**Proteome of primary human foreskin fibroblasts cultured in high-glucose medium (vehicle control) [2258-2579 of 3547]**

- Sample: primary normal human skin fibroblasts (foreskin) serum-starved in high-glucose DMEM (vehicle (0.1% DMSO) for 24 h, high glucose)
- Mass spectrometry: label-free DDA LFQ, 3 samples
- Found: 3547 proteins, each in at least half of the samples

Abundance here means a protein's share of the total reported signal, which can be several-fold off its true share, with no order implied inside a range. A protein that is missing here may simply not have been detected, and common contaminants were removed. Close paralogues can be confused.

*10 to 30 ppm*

| gene | description |
| --- | --- |
| AARSD1 | Alanyl-tRNA editing protein Aarsd1 |
| ABHD12 | Lysophosphatidylserine lipase ABHD12 |
| ABR | Active breakpoint cluster region-related protein |
| ACADSB | Short/branched chain specific acyl-CoA dehydrogenase, mitochondrial |
| ACYP1 | Acylphosphatase-1 |
| AFDN | Afadin |
| ALDH3A2 | Aldehyde dehydrogenase family 3 member A2 |
| ALDH4A1 | Delta-1-pyrroline-5-carboxylate dehydrogenase, mitochondrial |
| ALG2 | Alpha-1,3/1,6-mannosyltransferase ALG2 |
| ALG5 | Dolichyl-phosphate beta-glucosyltransferase |
| AP1S1 | AP-1 complex subunit sigma-1A |
| APLP2 | Amyloid beta precursor like protein 2 |
| ARFGAP2 | ADP-ribosylation factor GTPase-activating protein 2 |
| ARFGEF1 | Brefeldin A-inhibited guanine nucleotide-exchange protein 1 |
| ARGLU1 | Arginine and glutamate-rich protein 1 |
| ARHGEF7 | Rho guanine nucleotide exchange factor 7 |
| ASCC1 | Activating signal cointegrator 1 complex subunit 1 |
| ASMTL | Probable bifunctional dTTP/UTP pyrophosphatase/methyltransferase protein |
| ATL1 | Atlastin-1 |
| ATL2 | Atlastin-2 |
| ATP5IF1 | ATPase inhibitor, mitochondrial |
| ATP6AP1 | V-type proton ATPase subunit S1 |
| ATP6V1D | V-type proton ATPase subunit D |
| ATXN2 | Ataxin-2 |
| BCAP29 | B-cell receptor-associated protein 29 |
| BCAR1 | Breast cancer anti-estrogen resistance protein 1 |
| BCL2L13 | Bcl-2-like protein 13 |
| BPNT2 | Golgi-resident adenosine 3',5'-bisphosphate 3'-phosphatase |
| BUD31 | Protein BUD31 homolog |
| BYSL | Bystin |
| C8orf82 | UPF0598 protein C8orf82 |
| CAPN5 | Calpain-5 |
| CASK | Peripheral plasma membrane protein CASK |
| CAV2 | Caveolin-2 |
| CBS | Cystathionine beta-synthase |
| CCDC22 | Coiled-coil domain-containing protein 22 |
| CD2AP | CD2-associated protein |
| CDH11 | Cadherin-11 |
| CDH13 | Cadherin-13 |
| CDK11A/CDK11B | Cyclin-dependent kinase 11A |
| CELF1 | CUGBP Elav-like family member 1 |
| CHCHD2/CHCHD2P9 | Coiled-coil-helix-coiled-coil-helix domain-containing protein 2 |
| CHERP | Calcium homeostasis endoplasmic reticulum protein |
| CHID1 | Chitinase domain-containing protein 1 |
| CHMP5 | Charged multivesicular body protein 5 |
| CHMP6 | Charged multivesicular body protein 6 |
| CMAS | N-acylneuraminate cytidylyltransferase |
| CNPY3 | Protein canopy homolog 3 |
| COA3 | Cytochrome c oxidase assembly factor 3 homolog, mitochondrial |
| COASY | Bifunctional coenzyme A synthase |
| COL5A1 | Collagen alpha-1(V) chain |
| CORO1A | Coronin-1A |
| COX20 | Cytochrome c oxidase assembly protein COX20, mitochondrial |
| CPSF1 | Cleavage and polyadenylation specificity factor subunit 1 |
| CPSF3 | Cleavage and polyadenylation specificity factor subunit 3 |
| CPZ | Carboxypeptidase Z |
| CRAT | Carnitine O-acetyltransferase |
| CTNNBL1 | Beta-catenin-like protein 1 |
| DAP3 | Small ribosomal subunit protein mS29 |
| DCPS | m7GpppX diphosphatase |
| DCUN1D1 | DCN1-like protein 1 |
| DDR2 | Discoidin domain-containing receptor 2 |
| DDX18 | ATP-dependent RNA helicase DDX18 |
| DDX27 | Probable ATP-dependent RNA helicase DDX27 |
| DFFA | DNA fragmentation factor subunit alpha |
| DHRS1 | Dehydrogenase/reductase SDR family member 1 |
| DIAPH2 | Protein diaphanous homolog 2 |
| DIPK2A | Divergent protein kinase domain 2A |
| DNAJC11 | DnaJ homolog subfamily C member 11 |
| DOHH | Deoxyhypusine hydroxylase |
| DPM3 | Dolichol-phosphate mannosyltransferase subunit 3 |
| DR1 | Protein Dr1 |
| DUSP3 | Dual specificity protein phosphatase 3 |
| EBNA1BP2 | Probable rRNA-processing protein EBP2 |
| EIF2AK4 | eIF-2-alpha kinase GCN2 |
| EIF4G3 | Eukaryotic translation initiation factor 4 gamma 3 |
| ELP1 | Elongator complex protein 1 |
| EMC2 | ER membrane protein complex subunit 2 |
| EMC3 | ER membrane protein complex subunit 3 |
| EMC7 | Endoplasmic reticulum membrane protein complex subunit 7 |
| EMG1 | Ribosomal RNA small subunit methyltransferase NEP1 |
| EML2 | Echinoderm microtubule-associated protein-like 2 |
| ENSA | Alpha-endosulfine |
| ERAP2 | Endoplasmic reticulum aminopeptidase 2 |
| ERLEC1 | Endoplasmic reticulum lectin 1 |
| EXOC1 | Exocyst complex component 1 |
| EXOC6B | Exocyst complex component 6B |
| EXOSC4 | Exosome complex component RRP41 |
| FAF1 | FAS-associated factor 1 |
| FAHD2A/FAHD2B | Oxaloacetate tautomerase FAHD2A, mitochondrial |
| FECH | Ferrochelatase, mitochondrial |
| FHOD1 | FH1/FH2 domain-containing protein 1 |
| FIP1L1 | Pre-mRNA 3'-end-processing factor FIP1 |
| FOCAD | Focadhesin |
| FRY | Protein furry homolog |
| FTSJ3 | pre-rRNA 2'-O-ribose RNA methyltransferase FTSJ3 |
| FXR2 | RNA-binding protein FXR2 |
| FYCO1 | FYVE and coiled-coil domain-containing protein 1 |
| FZD7 | Frizzled-7 |
| GAK | Cyclin-G-associated kinase |
| GALE | UDP-glucose 4-epimerase |
| GEMIN5 | Gem-associated protein 5 |
| GFM1 | Elongation factor G, mitochondrial |
| GIGYF2 | GRB10-interacting GYF protein 2 |
| GIT2 | ARF GTPase-activating protein GIT2 |
| GLRX5 | Glutaredoxin-related protein 5, mitochondrial |
| GLTP | Glycolipid transfer protein |
| GLYR1 | Cytokine-like nuclear factor N-PAC |
| GMPR2 | GMP reductase 2 |
| GNB4 | Guanine nucleotide-binding protein subunit beta-4 |
| GNG5 | Guanine nucleotide-binding protein G(I)/G(S)/G(O) subunit gamma-5 |
| GNL3 | Guanine nucleotide-binding protein-like 3 |
| GOLGA4 | Golgin subfamily A member 4 |
| GPX7 | Glutathione peroxidase 7 |
| GRWD1 | Glutamate-rich WD repeat-containing protein 1 |
| GTPBP4 | GTP-binding protein 4 |
| H1-10 | Histone H1.10 |
| HAT1 | Histone acetyltransferase type B catalytic subunit |
| HCCS | Holocytochrome c-type synthase |
| HECTD3 | E3 ubiquitin-protein ligase HECTD3 |
| HSPA13 | Heat shock 70 kDa protein 13 |
| ICAM1 | Intercellular adhesion molecule 1 |
| IDH3G | Isocitrate dehydrogenase [NAD] subunit gamma, mitochondrial |
| IFIT3 | Interferon-induced protein with tetratricopeptide repeats 3 |
| IGF2BP1 | Insulin-like growth factor 2 mRNA-binding protein 1 |
| IGFBP4 | Insulin-like growth factor-binding protein 4 |
| IMPDH1 | Inosine-5'-monophosphate dehydrogenase 1 |
| INPPL1 | Phosphatidylinositol 3,4,5-trisphosphate 5-phosphatase 2 |
| IPO11 | Importin-11 |
| IPO8 | Importin-8 |
| ISCU | Iron-sulfur cluster assembly enzyme ISCU |
| ISOC2 | Isochorismatase domain-containing protein 2 |
| ITPA | Inosine triphosphate pyrophosphatase |
| IVD | Isovaleryl-CoA dehydrogenase, mitochondrial |
| KGD4 | Alpha-ketoglutarate dehydrogenase component 4 |
| KIF2A | Kinesin-like protein KIF2A |
| L3HYPDH | Trans-3-hydroxy-L-proline dehydratase |
| LAMTOR5 | Ragulator complex protein LAMTOR5 |
| LAS1L | Ribosomal biogenesis protein LAS1L |
| LBR | Delta(14)-sterol reductase LBR |
| LIMCH1 | LIM and calponin homology domains-containing protein 1 |
| LIN7C | Protein lin-7 homolog C |
| LOX | Protein-lysine 6-oxidase |
| LPAR1 | Lysophosphatidic acid receptor 1 |
| LPCAT1 | Lysophosphatidylcholine acyltransferase 1 |
| LPCAT2 | Lysophosphatidylcholine acyltransferase 2 |
| LSM1 | U6 snRNA-associated Sm-like protein LSm1 |
| LSM14A | Protein LSM14 homolog A |
| M6PR | Cation-dependent mannose-6-phosphate receptor |
| MAN2A1 | Alpha-mannosidase 2 |
| MAP4K5 | Mitogen-activated protein kinase kinase kinase kinase 5 |
| MCCC2 | Methylcrotonoyl-CoA carboxylase beta chain, mitochondrial |
| MCFD2 | Multiple coagulation factor deficiency protein 2 |
| MMUT | Methylmalonyl-CoA mutase, mitochondrial |
| MPST | 3-mercaptopyruvate sulfurtransferase |
| MRPL19 | Large ribosomal subunit protein bL19m |
| MRPL4 | Large ribosomal subunit protein uL4m |
| MRPL47 | Large ribosomal subunit protein uL29m |
| MRPL9 | Large ribosomal subunit protein bL9m |
| MRPS34 | Small ribosomal subunit protein mS34 |
| MRPS35 | Small ribosomal subunit protein mS35 |
| MSRB3 | Methionine-R-sulfoxide reductase B3 |
| MTOR | Serine/threonine-protein kinase mTOR |
| MXRA7 | Matrix-remodeling-associated protein 7 |
| NAPG | Gamma-soluble NSF attachment protein |
| NBAS | NBAS subunit of NRZ tethering complex |
| NCAPG | Condensin complex subunit 3 |
| NCDN | Neurochondrin |
| NDUFA12 | NADH dehydrogenase [ubiquinone] 1 alpha subcomplex subunit 12 |
| NDUFB1 | NADH dehydrogenase [ubiquinone] 1 beta subcomplex subunit 1 |
| NDUFB3 | NADH dehydrogenase [ubiquinone] 1 beta subcomplex subunit 3 |
| NDUFS4 | NADH dehydrogenase [ubiquinone] iron-sulfur protein 4, mitochondrial |
| NDUFS6 | NADH dehydrogenase [ubiquinone] iron-sulfur protein 6, mitochondrial |
| NDUFS7 | NADH dehydrogenase [ubiquinone] iron-sulfur protein 7, mitochondrial |
| NECAP2 | Adaptin ear-binding coat-associated protein 2 |
| NEU1 | Sialidase-1 |
| NFKB1 | Nuclear factor NF-kappa-B p105 subunit |
| NFS1 | Cysteine desulfurase |
| NIF3L1 | NIF3-like protein 1 |
| NOC2L | Nucleolar complex protein 2 homolog |
| NOP2 | 28S rRNA (cytosine(4447)-C(5))-methyltransferase |
| NPM3 | Nucleoplasmin-3 |
| NT5C | 5'(3')-deoxyribonucleotidase, cytosolic type |
| NTPCR | Cancer-related nucleoside-triphosphatase |
| NUBP2 | Cytosolic Fe-S cluster assembly factor NUBP2 |
| NUCKS1 | Nuclear ubiquitous casein and cyclin-dependent kinase substrate 1 |
| NUDCD2 | NudC domain-containing protein 2 |
| NUDT2 | Bis(5'-nucleosyl)-tetraphosphatase [asymmetrical] |
| NUP188 | Nucleoporin NUP188 |
| NUP35 | Nucleoporin NUP35 |
| NUP37 | Nucleoporin Nup37 |
| NXF1 | Nuclear RNA export factor 1 |
| OVCA2 | Esterase OVCA2 |
| PCID2 | PCI domain-containing protein 2 |
| PDCD11 | Protein RRP5 homolog |
| PDP1 | [Pyruvate dehydrogenase [acetyl-transferring]]-phosphatase 1, mitochondrial |
| PDS5B | Sister chromatid cohesion protein PDS5 homolog B |
| PDXDC1 | Pyridoxal-dependent decarboxylase domain-containing protein 1 |
| PEAK1 | Inactive tyrosine-protein kinase PEAK1 |
| PELO | Protein pelota homolog |
| PHF5A | PHD finger-like domain-containing protein 5A |
| PI4KA | Phosphatidylinositol 4-kinase alpha |
| PKD1 | Polycystin-1 |
| PKD2 | Polycystin-2 |
| PKN1 | Serine/threonine-protein kinase N1 |
| PLEKHO2 | Pleckstrin homology domain-containing family O member 2 |
| PLRG1 | Pleiotropic regulator 1 |
| PNPO | Pyridoxine-5'-phosphate oxidase |
| PNPT1 | Polyribonucleotide nucleotidyltransferase 1, mitochondrial |
| PPIF | Peptidyl-prolyl cis-trans isomerase F, mitochondrial |
| PPP1R9B | Neurabin-2 |
| PPP2CA | Serine/threonine-protein phosphatase 2A catalytic subunit alpha isoform |
| PPP2R5E | Serine/threonine-protein phosphatase 2A 56 kDa regulatory subunit epsilon isoform |
| PRKG1 | cGMP-dependent protein kinase 1 |
| PRPSAP2 | Phosphoribosyl pyrophosphate synthase-associated protein 2 |
| PSMG2 | Proteasome assembly chaperone 2 |
| PTCD3 | Small ribosomal subunit protein mS39 |
| PTK2 | Focal adhesion kinase 1 |
| PTPN9 | Tyrosine-protein phosphatase non-receptor type 9 |
| PTPRK | Receptor-type tyrosine-protein phosphatase kappa |
| PYCR2 | Pyrroline-5-carboxylate reductase 2 |
| Q6ZSR9 | Uncharacterized protein FLJ45252 |
| RAB11FIP5 | Rab11 family-interacting protein 5 |
| RAB22A | Ras-related protein Rab-22A |
| RAB5A | Ras-related protein Rab-5A |
| RABGGTA | Geranylgeranyl transferase type-2 subunit alpha |
| RACGAP1 | Rac GTPase-activating protein 1 |
| RAD21 | Double-strand-break repair protein rad21 homolog |
| RAP2C | Ras-related protein Rap-2c |
| RAVER1 | Ribonucleoprotein PTB-binding 1 |
| RBFOX2/RBFOX1/RBFOX3 | RNA binding protein fox-1 homolog 2 |
| RBM17 | Splicing factor 45 |
| RBMS2 | RNA-binding motif, single-stranded-interacting protein 2 |
| RHOT2 | Mitochondrial Rho GTPase 2 |
| RND3 | Rho-related GTP-binding protein RhoE |
| RPA2 | Replication protein A 32 kDa subunit |
| RPE | Ribulose-phosphate 3-epimerase |
| RPP30 | Ribonuclease P protein subunit p30 |
| RRAGA/RRAGB | Ras-related GTP-binding protein A |
| S100A1 | Protein S100-A1 |
| SACS | Sacsin |
| SCAMP1 | Secretory carrier-associated membrane protein 1 |
| SCPEP1 | Retinoid-inducible serine carboxypeptidase |
| SCRIB | Protein scribble homolog |
| SDF2L1 | Stromal cell-derived factor 2-like protein 1 |
| SEL1L | Protein sel-1 homolog 1 |
| SEPHS1 | Selenide, water dikinase 1 |
| SF3B5 | Splicing factor 3B subunit 5 |
| SFRP1 | Secreted frizzled-related protein 1 |
| SLC16A1 | Monocarboxylate transporter 1 |
| SLC25A20 | Mitochondrial carnitine/acylcarnitine carrier protein |
| SLC25A22/SLC25A18 | Mitochondrial glutamate carrier 1 |
| SLC39A14 | Metal cation symporter ZIP14 |
| SLC7A1 | High affinity cationic amino acid transporter 1 |
| SMPD4 | Sphingomyelin phosphodiesterase 4 |
| SNAP29 | Synaptosomal-associated protein 29 |
| SPART | Spartin |
| SPR | Sepiapterin reductase |
| SQSTM1 | Sequestosome-1 |
| SRR | Serine racemase |
| SSH3 | Protein phosphatase Slingshot homolog 3 |
| STAM2 | Signal transducing adapter molecule 2 |
| STK38 | Serine/threonine-protein kinase 38 |
| STRN | Striatin |
| STUB1 | E3 ubiquitin-protein ligase CHIP |
| STX5 | Syntaxin-5 |
| SUPT5H | Transcription elongation factor SPT5 |
| SVIL | Supervillin |
| SYMPK | Symplekin |
| SYVN1 | E3 ubiquitin-protein ligase synoviolin |
| TAOK3 | Serine/threonine-protein kinase TAO3 |
| TAP2 | Antigen peptide transporter 2 |
| TBC1D13 | TBC1 domain family member 13 |
| TBC1D17 | TBC1 domain family member 17 |
| TBC1D23 | TBC1 domain family member 23 |
| TEX10 | Testis-expressed protein 10 |
| THOC2 | THO complex subunit 2 |
| THYN1 | Thymocyte nuclear protein 1 |
| TIGAR | Fructose-2,6-bisphosphatase TIGAR |
| TJP2 | Tight junction protein 2 |
| TM9SF1 | Transmembrane 9 superfamily member 1 |
| TM9SF4 | Transmembrane 9 superfamily member 4 |
| TMED1 | Transmembrane emp24 domain-containing protein 1 |
| TMEM263 | Transmembrane protein 263 |
| TMT1A | Thiol S-methyltransferase TMT1A |
| TNFRSF11B | Tumor necrosis factor receptor superfamily member 11B |
| TNS3 | Tensin-3 |
| TOR1A | Torsin-1A |
| TOR4A | Torsin-4A |
| TRA2A | Transformer-2 protein homolog alpha |
| TRADD | Tumor necrosis factor receptor type 1-associated DEATH domain protein |
| TRAM2 | Translocating chain-associated membrane protein 2 |
| TRAPPC3 | Trafficking protein particle complex subunit 3 |
| TRIP12 | E3 ubiquitin-protein ligase TRIP12 |
| TSFM | Elongation factor Ts, mitochondrial |
| TSR1 | Pre-rRNA-processing protein TSR1 homolog |
| TUBGCP3 | Gamma-tubulin complex component 3 |
| TXNDC9 | Thioredoxin domain-containing protein 9 |
| UBE2L6 | Ubiquitin/ISG15-conjugating enzyme E2 L6 |
| UBL4A | Ubiquitin-like protein 4A |
| URM1 | Ubiquitin-related modifier 1 |
| USP10 | Ubiquitin carboxyl-terminal hydrolase 10 |
| USP47 | Ubiquitin carboxyl-terminal hydrolase 47 |
| VAC14 | Protein VAC14 homolog |
| VPS11 | Vacuolar protein sorting-associated protein 11 homolog |
| VPS16 | Vacuolar protein sorting-associated protein 16 homolog |
| VPS26B | Vacuolar protein sorting-associated protein 26B |
| VPS4A | Vacuolar protein sorting-associated protein 4A |
| WASF2 | Actin-binding protein WASF2 |
| WASL | Actin nucleation-promoting factor WASL |
| WDR11 | WD repeat-containing protein 11 |
| WDR18 | WD repeat-containing protein 18 |
| WDR44 | WD repeat-containing protein 44 |
| XPO5 | Exportin-5 |
| YIF1A | Protein YIF1A |
| YIF1B | Protein YIF1B |
| YIPF5 | Protein YIPF5 |
| YLPM1 | YLP motif-containing protein 1 |
| ZC3H15 | Zinc finger CCCH domain-containing protein 15 |
| ZFPL1 | Zinc finger protein-like 1 |
| ZFR | Zinc finger RNA-binding protein |
| ZRANB2 | Zinc finger Ran-binding domain-containing protein 2 |